## Felis catus Plectin (PLEC)

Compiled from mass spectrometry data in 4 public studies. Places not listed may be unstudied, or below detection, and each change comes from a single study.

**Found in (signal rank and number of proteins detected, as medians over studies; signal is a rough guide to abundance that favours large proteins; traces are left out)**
heart: no. 56 of 530 (1 study)
skeletal muscle: no. 220 of 2100 (1 study)
connective tissue: no. 620 of 1800 (1 study)
blood serum: no. 1100 of 1600 (1 study)
oocytes: no. 2100 of 3200 (1 study)